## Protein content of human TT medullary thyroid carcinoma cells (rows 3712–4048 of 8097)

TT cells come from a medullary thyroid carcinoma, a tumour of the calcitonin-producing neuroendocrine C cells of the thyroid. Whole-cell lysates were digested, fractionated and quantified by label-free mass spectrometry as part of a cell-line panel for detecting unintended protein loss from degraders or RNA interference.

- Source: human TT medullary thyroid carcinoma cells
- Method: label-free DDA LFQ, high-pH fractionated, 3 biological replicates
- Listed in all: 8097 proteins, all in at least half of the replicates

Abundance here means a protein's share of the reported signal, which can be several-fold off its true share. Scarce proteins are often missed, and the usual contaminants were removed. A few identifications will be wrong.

3712. NSD2 – Histone-lysine N-methyltransferase NSD2 [O96028]  28 ppm
3713. CLCN7 – H(+)/Cl(-) exchange transporter 7 [P51798]  28 ppm
3714. RSU1 – Ras suppressor protein 1 [Q15404]  28 ppm
3715. DDR1 – Epithelial discoidin domain-containing receptor 1 [Q08345]  28 ppm
3716. TSPAN15 – Tetraspanin-15 [O95858]  28 ppm
3717. FMNL2 – Formin-like protein 2 [Q96PY5]  28 ppm
3718. GMPR2 – GMP reductase 2 [Q9P2T1]  28 ppm
3719. DNAAF10 – Dynein axonemal assembly factor 10 [Q96MX6]  28 ppm
3720. ECE1 – Endothelin-converting enzyme 1 [P42892]  28 ppm
3721. AVL9 – Late secretory pathway protein AVL9 homolog [Q8NBF6]  28 ppm
3722. CWF19L1 – CWF19-like protein 1 [Q69YN2]  28 ppm
3723. WDR47 – WD repeat-containing protein 47 [O94967]  28 ppm
3724. NUBP2 – Cytosolic Fe-S cluster assembly factor NUBP2 [Q9Y5Y2]  28 ppm
3725. TUSC3 – Dolichyl-diphosphooligosaccharide--protein glycosyltransferase subunit TUSC3 [Q13454]  28 ppm
3726. DHX37 – Probable ATP-dependent RNA helicase DHX37 [Q8IY37]  28 ppm
3727. DCAF13 – DDB1- and CUL4-associated factor 13 [Q9NV06]  28 ppm
3728. ADCYAP1 – Pituitary adenylate cyclase-activating polypeptide [P18509]  28 ppm
3729. TELO2 – Telomere length regulation protein TEL2 homolog [Q9Y4R8]  28 ppm
3730. POGLUT3 – Protein O-glucosyltransferase 3 [Q7Z4H8]  28 ppm
3731. RAB3IP – Rab-3A-interacting protein [Q96QF0]  28 ppm
3732. NUDT16 – U8 snoRNA-decapping enzyme [Q96DE0]  28 ppm
3733. CENPC – Centromere protein C [Q03188]  28 ppm
3734. PROCR – Endothelial protein C receptor [Q9UNN8]  28 ppm
3735. MRPL17 – Large ribosomal subunit protein bL17m [Q9NRX2]  28 ppm
3736. ATM – Serine-protein kinase ATM [Q13315]  28 ppm
3737. ANKMY2 – Ankyrin repeat and MYND domain-containing protein 2 [Q8IV38]  28 ppm
3738. PRKCI – Protein kinase C iota type [P41743]  28 ppm
3739. MRPL55 – Large ribosomal subunit protein mL55 [Q7Z7F7]  28 ppm
3740. SLC12A4 – Solute carrier family 12 member 4 [Q9UP95]  28 ppm
3741. CTTNBP2 – Cortactin-binding protein 2 [Q8WZ74]  28 ppm
3742. PWP1 – Periodic tryptophan protein 1 homolog [Q13610]  28 ppm
3743. INTS13 – Integrator complex subunit 13 [Q9NVM9]  28 ppm
3744. PLCG1 – 1-phosphatidylinositol 4,5-bisphosphate phosphodiesterase gamma-1 [P19174]  28 ppm
3745. NSUN5 – 28S rRNA (cytosine-C(5))-methyltransferase [Q96P11]  28 ppm
3746. TOR1A – Torsin-1A [O14656]  28 ppm
3747. DPH2 – 2-(3-amino-3-carboxypropyl)histidine synthase subunit 2 [Q9BQC3]  28 ppm
3748. COL2A1 – Collagen alpha-1(II) chain [P02458]  28 ppm
3749. GSE1 – Genetic suppressor element 1 [Q14687]  28 ppm
3750. RAPGEF5 – Rap guanine nucleotide exchange factor 5 [Q92565]  28 ppm, seen in 2 of 3
3751. MARK3 – MAP/microtubule affinity-regulating kinase 3 [P27448]  27 ppm
3752. PPP4R2 – Serine/threonine-protein phosphatase 4 regulatory subunit 2 [Q9NY27]  27 ppm
3753. TMUB2 – Transmembrane and ubiquitin-like domain-containing protein 2 [Q71RG4]  27 ppm
3754. AFF4 – AF4/FMR2 family member 4 [Q9UHB7]  27 ppm
3755. COX17 – Cytochrome c oxidase copper chaperone [Q14061]  27 ppm
3756. TOR1B – Torsin-1B [O14657]  27 ppm
3757. MAIP1 – m-AAA protease-interacting protein 1, mitochondrial [Q8WWC4]  27 ppm
3758. RRAGC – Ras-related GTP-binding protein C [Q9HB90]  27 ppm
3759. GNE – Bifunctional UDP-N-acetylglucosamine 2-epimerase/N-acetylmannosamine kinase [Q9Y223]  27 ppm
3760. SLC30A1 – Proton-coupled zinc antiporter SLC30A1 [Q9Y6M5]  27 ppm
3761. SMAD4 – Mothers against decapentaplegic homolog 4 [Q13485]  27 ppm
3762. TXLNG – Gamma-taxilin [Q9NUQ3]  27 ppm
3763. DMAC2L – ATP synthase subunit s, mitochondrial [Q99766]  27 ppm
3764. EIF2D – Eukaryotic translation initiation factor 2D [P41214]  27 ppm
3765. PPP1R1B – Protein phosphatase 1 regulatory subunit 1B [Q9UD71]  27 ppm
3766. TRAPPC5 – Trafficking protein particle complex subunit 5 [Q8IUR0]  27 ppm
3767. OPTN – Optineurin [Q96CV9]  27 ppm
3768. WRNIP1 – ATPase WRNIP1 [Q96S55]  27 ppm
3769. ASCC2 – Activating signal cointegrator 1 complex subunit 2 [Q9H1I8]  27 ppm
3770. TTC17 – Tetratricopeptide repeat protein 17 [Q96AE7]  27 ppm
3771. VPS39 – Vam6/Vps39-like protein [Q96JC1]  27 ppm
3772. OGFOD3 – 2-oxoglutarate and iron-dependent oxygenase domain-containing protein 3 [Q6PK18]  27 ppm
3773. DNAJA4 – DnaJ homolog subfamily A member 4 [Q8WW22]  27 ppm
3774. SURF4 – Surfeit locus protein 4 [O15260]  27 ppm
3775. JMJD6 – Bifunctional arginine demethylase and lysyl-hydroxylase JMJD6 [Q6NYC1]  27 ppm
3776. PTP4A2 – Protein tyrosine phosphatase type IVA 2 [Q12974]  27 ppm
3777. GDAP2 – Ganglioside-induced differentiation-associated protein 2 [Q9NXN4]  27 ppm
3778. UTP11 – Probable U3 small nucleolar RNA-associated protein 11 [Q9Y3A2]  27 ppm
3779. ERAL1 – GTPase Era, mitochondrial [O75616]  27 ppm
3780. RETSAT – All-trans-retinol 13,14-reductase [Q6NUM9]  27 ppm
3781. CTDSPL2 – CTD small phosphatase-like protein 2 [Q05D32]  27 ppm
3782. LPCAT4 – Lysophospholipid acyltransferase LPCAT4 [Q643R3]  27 ppm
3783. MDP1 – Magnesium-dependent phosphatase 1 [Q86V88]  27 ppm
3784. TRAPPC4 – Trafficking protein particle complex subunit 4 [Q9Y296]  27 ppm
3785. THTPA – Thiamine-triphosphatase [Q9BU02]  27 ppm
3786. PRPF39 – Pre-mRNA-processing factor 39 [Q86UA1]  27 ppm
3787. RBM33 – RNA-binding protein 33 [Q96EV2]  27 ppm
3788. KEAP1 – Kelch-like ECH-associated protein 1 [Q14145]  27 ppm
3789. ENDOD1 – Endonuclease domain-containing 1 protein [O94919]  27 ppm
3790. LSM3 – U6 snRNA-associated Sm-like protein LSm3 [P62310]  27 ppm
3791. DHX32 – Putative pre-mRNA-splicing factor ATP-dependent RNA helicase DHX32 [Q7L7V1]  27 ppm
3792. QRSL1 – Glutamyl-tRNA(Gln) amidotransferase subunit A, mitochondrial [Q9H0R6]  27 ppm
3793. SYT13 – Synaptotagmin-13 [Q7L8C5]  27 ppm
3794. TRIQK – Triple QxxK/R motif-containing protein [Q629K1]  27 ppm
3795. CCDC186 – Coiled-coil domain-containing protein 186 [Q7Z3E2]  27 ppm
3796. SP3 – Transcription factor Sp3 [Q02447]  27 ppm
3797. ANAPC7 – Anaphase-promoting complex subunit 7 [Q9UJX3]  27 ppm
3798. MBD2 – Methyl-CpG-binding domain protein 2 [Q9UBB5]  27 ppm
3799. AMPD2 – AMP deaminase 2 [Q01433]  27 ppm
3800. YIPF4 – Protein YIPF4 [Q9BSR8]  27 ppm
3801. CPSF4 – Cleavage and polyadenylation specificity factor subunit 4 [O95639]  27 ppm
3802. CDKAL1 – Threonylcarbamoyladenosine tRNA methylthiotransferase [Q5VV42]  27 ppm
3803. SETDB1 – Histone-lysine N-methyltransferase SETDB1 [Q15047]  27 ppm
3804. TIMM17B – Mitochondrial import inner membrane translocase subunit Tim17-B [O60830]  27 ppm
3805. SAP30BP – SAP30-binding protein [Q9UHR5]  27 ppm
3806. C11orf54 – Ester hydrolase C11orf54 [Q9H0W9]  27 ppm
3807. EHBP1 – EH domain-binding protein 1 [Q8NDI1]  27 ppm
3808. SPRYD7 – SPRY domain-containing protein 7 [Q5W111]  27 ppm
3809. ZCCHC3 – Zinc finger CCHC domain-containing protein 3 [Q9NUD5]  27 ppm
3810. SYK – Tyrosine-protein kinase SYK [P43405]  27 ppm
3811. NCAPD3 – Condensin-2 complex subunit D3 [P42695]  27 ppm
3812. MEMO1 – Protein MEMO1 [Q9Y316]  26 ppm
3813. DCP1A – mRNA-decapping enzyme 1A [Q9NPI6]  26 ppm
3814. MED12 – Mediator of RNA polymerase II transcription subunit 12 [Q93074]  26 ppm
3815. RAB23 – Ras-related protein Rab-23 [Q9ULC3]  26 ppm
3816. ZNF512B – Zinc finger protein 512B [Q96KM6]  26 ppm
3817. WIPF2 – WAS/WASL-interacting protein family member 2 [Q8TF74]  26 ppm
3818. NECTIN1 – Nectin-1 [Q15223]  26 ppm
3819. CNOT2 – CCR4-NOT transcription complex subunit 2 [Q9NZN8]  26 ppm
3820. TMEM201 – Transmembrane protein 201 [Q5SNT2]  26 ppm
3821. MAD2L1 – Mitotic spindle assembly checkpoint protein MAD2A [Q13257]  26 ppm
3822. CBX4 – E3 SUMO-protein ligase CBX4 [O00257]  26 ppm
3823. TMSB10 – Thymosin beta-10 [P63313]  26 ppm
3824. CYP20A1 – Cytochrome P450 20A1 [Q6UW02]  26 ppm
3825. EXOSC7 – Exosome complex component RRP42 [Q15024]  26 ppm
3826. MRPS10 – Small ribosomal subunit protein uS10m [P82664]  26 ppm
3827. ARID4B – AT-rich interactive domain-containing protein 4B [Q4LE39]  26 ppm
3828. TSR1 – Pre-rRNA-processing protein TSR1 homolog [Q2NL82]  26 ppm
3829. ATPAF1 – ATP synthase mitochondrial F1 complex assembly factor 1 [Q5TC12]  26 ppm
3830. TRAPPC10 – Trafficking protein particle complex subunit 10 [P48553]  26 ppm
3831. MAPK14 – Mitogen-activated protein kinase 14 [Q16539]  26 ppm
3832. ATRN – Attractin [O75882]  26 ppm
3833. PAK1IP1 – p21-activated protein kinase-interacting protein 1 [Q9NWT1]  26 ppm
3834. CYB5R2 – NADH-cytochrome b5 reductase 2 [Q6BCY4]  26 ppm
3835. ZFHX3 – Zinc finger homeobox protein 3 [Q15911]  26 ppm
3836. ELOA – Elongin-A [Q14241]  26 ppm
3837. CUTA – Protein CutA [O60888]  26 ppm
3838. CHPF – Chondroitin sulfate synthase 2 [Q8IZ52]  26 ppm
3839. PTER – N-acetyltaurine hydrolase [Q96BW5]  26 ppm
3840. MALSU1 – Mitochondrial assembly of ribosomal large subunit protein 1 [Q96EH3]  26 ppm
3841. CDCP1 – CUB domain-containing protein 1 [Q9H5V8]  26 ppm
3842. SNRPB2 – U2 small nuclear ribonucleoprotein B'' [P08579]  26 ppm
3843. MAN2A2 – Alpha-mannosidase 2x [P49641]  26 ppm
3844. AGO1 – Protein argonaute-1 [Q9UL18]  26 ppm
3845. BRD7 – Bromodomain-containing protein 7 [Q9NPI1]  26 ppm
3846. TTC9 – Tetratricopeptide repeat protein 9A [Q92623]  26 ppm
3847. CYP3A5 – Cytochrome P450 3A5 [P20815]  26 ppm
3848. SUGP1 – SURP and G-patch domain-containing protein 1 [Q8IWZ8]  26 ppm
3849. MBD3 – Methyl-CpG-binding domain protein 3 [O95983]  26 ppm
3850. IKBKG – NF-kappa-B essential modulator [Q9Y6K9]  26 ppm
3851. SELENOH – Selenoprotein H [Q8IZQ5]  26 ppm
3852. AKT2 – RAC-beta serine/threonine-protein kinase [P31751]  26 ppm
3853. SBNO1 – Protein strawberry notch homolog 1 [A3KN83]  26 ppm
3854. LAMTOR5 – Ragulator complex protein LAMTOR5 [O43504]  26 ppm
3855. ANAPC1 – Anaphase-promoting complex subunit 1 [Q9H1A4]  26 ppm
3856. ORC3 – Origin recognition complex subunit 3 [Q9UBD5]  26 ppm
3857. PPFIBP2 – Liprin-beta-2 [Q8ND30]  26 ppm
3858. EP300 – Histone acetyltransferase p300 [Q09472]  26 ppm
3859. SCD – Stearoyl-CoA desaturase [O00767]  26 ppm
3860. NLE1 – Notchless protein homolog 1 [Q9NVX2]  26 ppm
3861. RBFOX2 – RNA binding protein fox-1 homolog 2 [O43251]  25 ppm
3862. TMEM41B – Transmembrane protein 41B [Q5BJD5]  25 ppm
3863. RAB17 – Ras-related protein Rab-17 [Q9H0T7]  25 ppm
3864. EPHA7 – Ephrin type-A receptor 7 [Q15375]  25 ppm
3865. FAM98A – Protein FAM98A [Q8NCA5]  25 ppm
3866. DAGLB – Diacylglycerol lipase-beta [Q8NCG7]  25 ppm
3867. SNAP29 – Synaptosomal-associated protein 29 [O95721]  25 ppm
3868. USF1 – Upstream stimulatory factor 1 [P22415]  25 ppm
3869. VAT1L – Synaptic vesicle membrane protein VAT-1 homolog-like [Q9HCJ6]  25 ppm
3870. EXOSC2 – Exosome complex component RRP4 [Q13868]  25 ppm
3871. ATP11A – Phospholipid-transporting ATPase IH [P98196]  25 ppm
3872. GATD1 – Glutamine amidotransferase-like class 1 domain-containing protein 1 [Q8NB37]  25 ppm
3873. MEAK7 – MTOR-associated protein MEAK7 [Q6P9B6]  25 ppm
3874. LYRM4 – LYR motif-containing protein 4 [Q9HD34]  25 ppm
3875. TCF25 – Ribosome quality control complex subunit TCF25 [Q9BQ70]  25 ppm
3876. ARL2 – ADP-ribosylation factor-like protein 2 [P36404]  25 ppm
3877. C1GALT1 – Glycoprotein-N-acetylgalactosamine 3-beta-galactosyltransferase 1 [Q9NS00]  25 ppm
3878. ETNK1 – Ethanolamine kinase 1 [Q9HBU6]  25 ppm
3879. BCAP31 – B-cell receptor-associated protein 31 [P51572]  25 ppm
3880. NFKB1 – Nuclear factor NF-kappa-B p105 subunit [P19838]  25 ppm
3881. CCZ1/CCZ1B – Vacuolar fusion protein CCZ1 homolog [P86791]  25 ppm
3882. PCMTD1 – Protein-L-isoaspartate O-methyltransferase domain-containing protein 1 [Q96MG8]  25 ppm
3883. CNOT10 – CCR4-NOT transcription complex subunit 10 [Q9H9A5]  25 ppm
3884. SFSWAP – Splicing factor, suppressor of white-apricot homolog [Q12872]  25 ppm
3885. NOVA2 – RNA-binding protein Nova-2 [Q9UNW9]  25 ppm
3886. TRIM33 – E3 ubiquitin-protein ligase TRIM33 [Q9UPN9]  25 ppm
3887. MTCL2 – Microtubule cross-linking factor 2 [O94964]  25 ppm
3888. PARP14 – Protein mono-ADP-ribosyltransferase PARP14 [Q460N5]  25 ppm
3889. CALR3 – Calreticulin-3 [Q96L12]  25 ppm
3890. ZC3HC1 – Zinc finger C3HC-type protein 1 [Q86WB0]  25 ppm
3891. ATG5 – Autophagy protein 5 [Q9H1Y0]  25 ppm
3892. ERCC2 – General transcription and DNA repair factor IIH helicase subunit XPD [P18074]  25 ppm
3893. ZNF281 – Zinc finger protein 281 [Q9Y2X9]  25 ppm
3894. ZNRD2 – Protein ZNRD2 [O60232]  25 ppm
3895. SPNS1 – Protein spinster homolog 1 [Q9H2V7]  25 ppm
3896. CTAG1A – Cancer/testis antigen 1 [P78358]  25 ppm
3897. TRMT5 – tRNA (guanine(37)-N(1))-methyltransferase [Q32P41]  25 ppm
3898. KIFAP3 – Kinesin-associated protein 3 [Q92845]  25 ppm
3899. POLR3C – DNA-directed RNA polymerase III subunit RPC3 [Q9BUI4]  25 ppm
3900. BMI1 – Polycomb complex protein BMI-1 [P35226]  25 ppm
3901. CDCA8 – Borealin [Q53HL2]  25 ppm
3902. KRAS – GTPase KRas [P01116]  25 ppm
3903. TGFB2 – Transforming growth factor beta-2 proprotein [P61812]  25 ppm
3904. MOCS3 – Adenylyltransferase and sulfurtransferase MOCS3 [O95396]  25 ppm
3905. TBC1D17 – TBC1 domain family member 17 [Q9HA65]  25 ppm
3906. NSMCE4A – Non-structural maintenance of chromosomes element 4 homolog A [Q9NXX6]  25 ppm
3907. PEX19 – Peroxisomal biogenesis factor 19 [P40855]  25 ppm
3908. WDFY1 – WD repeat and FYVE domain-containing protein 1 [Q8IWB7]  25 ppm
3909. BAIAP2 – BAR/IMD domain-containing adapter protein 2 [Q9UQB8]  25 ppm
3910. UAP1 – UDP-N-acetylhexosamine pyrophosphorylase [Q16222]  25 ppm
3911. FCSK – L-fucose kinase [Q8N0W3]  25 ppm
3912. FSTL5 – Follistatin-related protein 5 [Q8N475]  25 ppm
3913. CSNK1D – Casein kinase I isoform delta [P48730]  25 ppm
3914. FOXA1 – Hepatocyte nuclear factor 3-alpha [P55317]  25 ppm
3915. SORBS1 – Sorbin and SH3 domain-containing protein 1 [Q9BX66]  25 ppm
3916. EXOSC4 – Exosome complex component RRP41 [Q9NPD3]  25 ppm
3917. MRM1 – rRNA methyltransferase 1, mitochondrial [Q6IN84]  25 ppm
3918. SCRN2 – Secernin-2 [Q96FV2]  24 ppm
3919. GAB2 – GRB2-associated-binding protein 2 [Q9UQC2]  24 ppm
3920. SDAD1 – Protein SDA1 homolog [Q9NVU7]  24 ppm
3921. TIMM10 – Mitochondrial import inner membrane translocase subunit Tim10 [P62072]  24 ppm
3922. DDX51 – ATP-dependent RNA helicase DDX51 [Q8N8A6]  24 ppm
3923. HMGXB4 – HMG domain-containing protein 4 [Q9UGU5]  24 ppm
3924. RABEP2 – Rab GTPase-binding effector protein 2 [Q9H5N1]  24 ppm
3925. ATG9A – Autophagy-related protein 9A [Q7Z3C6]  24 ppm
3926. MLYCD – Malonyl-CoA decarboxylase, mitochondrial [O95822]  24 ppm
3927. CPNE8 – Copine-8 [Q86YQ8]  24 ppm
3928. NUP37 – Nucleoporin Nup37 [Q8NFH4]  24 ppm
3929. RDH13 – Retinol dehydrogenase 13 [Q8NBN7]  24 ppm
3930. RNGTT – mRNA-capping enzyme [O60942]  24 ppm
3931. DAAM1 – Disheveled-associated activator of morphogenesis 1 [Q9Y4D1]  24 ppm
3932. LZTFL1 – Leucine zipper transcription factor-like protein 1 [Q9NQ48]  24 ppm
3933. METTL1 – tRNA (guanine-N(7)-)-methyltransferase [Q9UBP6]  24 ppm
3934. ACSS1 – Acetyl-coenzyme A synthetase 2-like, mitochondrial [Q9NUB1]  24 ppm
3935. MICU1 – Calcium uptake protein 1, mitochondrial [Q9BPX6]  24 ppm
3936. FBXO38 – F-box only protein 38 [Q6PIJ6]  24 ppm
3937. WDR55 – WD repeat-containing protein 55 [Q9H6Y2]  24 ppm
3938. CHD1L – Chromodomain-helicase-DNA-binding protein 1-like [Q86WJ1]  24 ppm
3939. TRMT61A – tRNA (adenine(58)-N(1))-methyltransferase catalytic subunit TRMT61A [Q96FX7]  24 ppm
3940. ITPR2 – Inositol 1,4,5-trisphosphate-gated calcium channel ITPR2 [Q14571]  24 ppm
3941. GNG12 – Guanine nucleotide-binding protein G(I)/G(S)/G(O) subunit gamma-12 [Q9UBI6]  24 ppm
3942. PNMA1 – Paraneoplastic antigen Ma1 [Q8ND90]  24 ppm
3943. SIGMAR1 – Sigma non-opioid intracellular receptor 1 [Q99720]  24 ppm
3944. NOP10 – H/ACA ribonucleoprotein complex subunit 3 [Q9NPE3]  24 ppm
3945. SH3TC1 – SH3 domain and tetratricopeptide repeat-containing protein 1 [Q8TE82]  24 ppm
3946. SH3BGRL2 – SH3 domain-binding glutamic acid-rich-like protein 2 [Q9UJC5]  24 ppm
3947. TJAP1 – Tight junction-associated protein 1 [Q5JTD0]  24 ppm
3948. REXO2 – Oligoribonuclease, mitochondrial [Q9Y3B8]  24 ppm
3949. EPN2 – Epsin-2 [O95208]  24 ppm
3950. RNASEH2C – Ribonuclease H2 subunit C [Q8TDP1]  24 ppm
3951. MRPS16 – Small ribosomal subunit protein bS16m [Q9Y3D3]  24 ppm
3952. COA6 – Cytochrome c oxidase assembly factor 6 homolog [Q5JTJ3]  24 ppm
3953. TRNT1 – CCA tRNA nucleotidyltransferase 1, mitochondrial [Q96Q11]  24 ppm
3954. RIMS2 – Regulating synaptic membrane exocytosis protein 2 [Q9UQ26]  24 ppm
3955. PIP5K1A – Phosphatidylinositol 4-phosphate 5-kinase type-1 alpha [Q99755]  24 ppm
3956. TRAPPC12 – Trafficking protein particle complex subunit 12 [Q8WVT3]  24 ppm
3957. CXorf49 – Uncharacterized protein CXorf49 [A8MYA2]  24 ppm
3958. INTS8 – Integrator complex subunit 8 [Q75QN2]  24 ppm
3959. TRAPPC1 – Trafficking protein particle complex subunit 1 [Q9Y5R8]  24 ppm
3960. ICA1 – Islet cell autoantigen 1 [Q05084]  24 ppm
3961. METTL14 – N(6)-adenosine-methyltransferase non-catalytic subunit METTL14 [Q9HCE5]  24 ppm
3962. TRADD – Tumor necrosis factor receptor type 1-associated DEATH domain protein [Q15628]  24 ppm
3963. TMA7 – Translation machinery-associated protein 7 [Q9Y2S6]  24 ppm
3964. MED17 – Mediator of RNA polymerase II transcription subunit 17 [Q9NVC6]  24 ppm
3965. IMP3 – U3 small nucleolar ribonucleoprotein protein IMP3 [Q9NV31]  24 ppm
3966. P3H4 – Endoplasmic reticulum protein SC65 [Q92791]  24 ppm
3967. DHPS – Deoxyhypusine synthase [P49366]  24 ppm
3968. YTHDF2 – YTH domain-containing family protein 2 [Q9Y5A9]  24 ppm
3969. RETREG2 – Reticulophagy regulator 2 [Q8NC44]  24 ppm
3970. DCTPP1 – dCTP pyrophosphatase 1 [Q9H773]  24 ppm
3971. TIMM21 – Mitochondrial import inner membrane translocase subunit Tim21 [Q9BVV7]  24 ppm
3972. SLC39A11 – Zinc transporter ZIP11 [Q8N1S5]  24 ppm
3973. MRPS15 – Small ribosomal subunit protein uS15m [P82914]  24 ppm
3974. PHF10 – PHD finger protein 10 [Q8WUB8]  24 ppm
3975. RPP38 – Ribonuclease P protein subunit p38 [P78345]  24 ppm
3976. CLASP2 – CLIP-associating protein 2 [O75122]  24 ppm
3977. DCAF1 – DDB1- and CUL4-associated factor 1 [Q9Y4B6]  24 ppm
3978. MGRN1 – E3 ubiquitin-protein ligase MGRN1 [O60291]  24 ppm
3979. SCAMP4 – Secretory carrier-associated membrane protein 4 [Q969E2]  24 ppm
3980. PIK3C3 – Phosphatidylinositol 3-kinase catalytic subunit type 3 [Q8NEB9]  24 ppm
3981. WASH3P/WASH2P – Putative WAS protein family homolog 3 [C4AMC7]  24 ppm
3982. NEK7 – Serine/threonine-protein kinase Nek7 [Q8TDX7]  24 ppm
3983. RBPJ – Recombining binding protein suppressor of hairless [Q06330]  24 ppm
3984. BCOR – BCL-6 corepressor [Q6W2J9]  24 ppm
3985. MCF2L – Guanine nucleotide exchange factor DBS [O15068]  23 ppm
3986. PDPK1/PDPK2P – 3-phosphoinositide-dependent protein kinase 1 [O15530]  23 ppm
3987. SCLY – Selenocysteine lyase [Q96I15]  23 ppm
3988. BRD8 – Bromodomain-containing protein 8 [Q9H0E9]  23 ppm
3989. LRRC58 – Leucine-rich repeat-containing protein 58 [Q96CX6]  23 ppm
3990. TOM1L1 – TOM1-like protein 1 [O75674]  23 ppm
3991. PRKCD – Protein kinase C delta type [Q05655]  23 ppm
3992. THOC7 – THO complex subunit 7 [Q6I9Y2]  23 ppm
3993. KCNAB2 – Voltage-gated potassium channel subunit beta-2 [Q13303]  23 ppm
3994. NECTIN3 – Nectin-3 [Q9NQS3]  23 ppm
3995. CNOT11 – CCR4-NOT transcription complex subunit 11 [Q9UKZ1]  23 ppm
3996. CTSS – Cathepsin S [P25774]  23 ppm
3997. GHITM – Growth hormone-inducible transmembrane protein [Q9H3K2]  23 ppm
3998. KMT2D – Histone-lysine N-methyltransferase 2D [O14686]  23 ppm
3999. FARP2 – FERM, ARHGEF and pleckstrin domain-containing protein 2 [O94887]  23 ppm
4000. TSPYL1 – Testis-specific Y-encoded-like protein 1 [Q9H0U9]  23 ppm
4001. GPCPD1 – Glycerophosphocholine phosphodiesterase GPCPD1 [Q9NPB8]  23 ppm
4002. METTL26 – Methyltransferase-like 26 [Q96S19]  23 ppm
4003. DNMT3A – DNA (cytosine-5)-methyltransferase 3A [Q9Y6K1]  23 ppm
4004. PAXX – Protein PAXX [Q9BUH6]  23 ppm
4005. EXOSC5 – Exosome complex component RRP46 [Q9NQT4]  23 ppm
4006. CNPY4 – Protein canopy homolog 4 [Q8N129]  23 ppm
4007. SNRPC – U1 small nuclear ribonucleoprotein C [P09234]  23 ppm
4008. TXNDC15 – Thioredoxin domain-containing protein 15 [Q96J42]  23 ppm
4009. WDR48 – WD repeat-containing protein 48 [Q8TAF3]  23 ppm
4010. NDUFB1 – NADH dehydrogenase [ubiquinone] 1 beta subcomplex subunit 1 [O75438]  23 ppm
4011. NFRKB – Nuclear factor related to kappa-B-binding protein [Q6P4R8]  23 ppm
4012. PEX5 – Peroxisomal targeting signal 1 receptor [P50542]  23 ppm
4013. ECT2 – Protein ECT2 [Q9H8V3]  23 ppm
4014. PSPH – Phosphoserine phosphatase [P78330]  23 ppm
4015. RBM38 – RNA-binding protein 38 [Q9H0Z9]  23 ppm
4016. NPC1 – NPC intracellular cholesterol transporter 1 [O15118]  23 ppm
4017. PCIF1 – mRNA (2'-O-methyladenosine-N(6)-)-methyltransferase [Q9H4Z3]  23 ppm
4018. HDHD3 – Haloacid dehalogenase-like hydrolase domain-containing protein 3 [Q9BSH5]  23 ppm
4019. AAR2 – Protein AAR2 homolog [Q9Y312]  23 ppm
4020. ZC3H7A – Zinc finger CCCH domain-containing protein 7A [Q8IWR0]  23 ppm
4021. IGBP1 – Immunoglobulin-binding protein 1 [P78318]  23 ppm
4022. SUCO – SUN domain-containing ossification factor [Q9UBS9]  23 ppm
4023. ZNF384 – Zinc finger protein 384 [Q8TF68]  23 ppm
4024. SNX15 – Sorting nexin-15 [Q9NRS6]  23 ppm
4025. TYMP – Thymidine phosphorylase [P19971]  23 ppm
4026. PHKG2 – Phosphorylase b kinase gamma catalytic chain, liver/testis isoform [P15735]  23 ppm
4027. UBE2S – Ubiquitin-conjugating enzyme E2 S [Q16763]  23 ppm
4028. DPP6 – A-type potassium channel modulatory protein DPP6 [P42658]  23 ppm
4029. EXOSC9 – Exosome complex component RRP45 [Q06265]  23 ppm
4030. CD99 – CD99 antigen [P14209]  23 ppm
4031. ARHGAP32 – Rho GTPase-activating protein 32 [A7KAX9]  23 ppm
4032. SPC24 – Kinetochore protein Spc24 [Q8NBT2]  23 ppm
4033. METTL15 – 12S rRNA N(4)-cytidine methyltransferase METTL15 [A6NJ78]  23 ppm
4034. NUDT1 – Oxidized purine nucleoside triphosphate hydrolase [P36639]  23 ppm
4035. SYP – Synaptophysin [P08247]  23 ppm
4036. DIMT1 – Dimethyladenosine transferase [Q9UNQ2]  23 ppm
4037. EXT2 – Exostosin-2 [Q93063]  23 ppm
4038. TIMELESS – Protein timeless homolog [Q9UNS1]  23 ppm
4039. TMEM209 – Transmembrane protein 209 [Q96SK2]  23 ppm
4040. CYRIA – CYFIP-related Rac1 interactor A [Q9H0Q0]  23 ppm
4041. CNN3 – Calponin-3 [Q15417]  23 ppm
4042. TMEM192 – Transmembrane protein 192 [Q8IY95]  23 ppm
4043. CEACAM1 – Cell adhesion molecule CEACAM1 [P13688]  23 ppm
4044. DNAJB2 – DnaJ homolog subfamily B member 2 [P25686]  23 ppm
4045. LRP1 – Prolow-density lipoprotein receptor-related protein 1 [Q07954]  23 ppm
4046. NAT14 – Probable N-acetyltransferase 14 [Q8WUY8]  23 ppm
4047. AIDA – Axin interactor, dorsalization-associated protein [Q96BJ3]  23 ppm
4048. RBM15B – Putative RNA-binding protein 15B [Q8NDT2]  23 ppm